**Sus scrofa XP_005663466.1 (interleukin enhancer-binding factor 2)**

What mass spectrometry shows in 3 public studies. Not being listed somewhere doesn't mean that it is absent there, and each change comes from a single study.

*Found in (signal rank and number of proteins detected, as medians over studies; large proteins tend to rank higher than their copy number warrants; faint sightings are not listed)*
- muscle satellite cells	rank 460 of 2700 (1 study)
- skeletal muscle (upper arm)	rank 570 of 1600 (1 study)
- skeletal muscle (thigh)	rank 600 of 1700 (1 study)
- skeletal muscle	rank 720 of 1800 (2 studies, 660 to 770)
- heart	rank 720 of 1700 (1 study)

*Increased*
- DMD exon 52 deletion vs wild type, younger than 1 week, in skeletal muscle of domestic pigs: 1.5x (n=4)